UGE2 – UDP-glucose 4-epimerase 2 in Arabidopsis thaliana [Q9T0A7]

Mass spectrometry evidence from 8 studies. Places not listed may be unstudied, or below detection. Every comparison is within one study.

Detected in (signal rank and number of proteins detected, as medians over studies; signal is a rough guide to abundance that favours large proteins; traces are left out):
seedling — rank 3300 of 6100 (3 studies, 2800 to 3700)
shoot — rank 3800 of 6100 (2 studies, 3500 to 4000)
root — rank 4300 of 7600 (3 studies, 3100 to 5200)
seed — rank 5000 of 7800 (1 study)

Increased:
ciaf1-1 mutant vs wild type Col-0 [leaves of mature rosette of Arabidopsis thaliana]: 1.4-fold (n=2)
150 mM NaCl for 2 days vs untreated, in Col-0 [seedlings of Arabidopsis thaliana Col-0]: quantified only in Col-0 salt (n=3)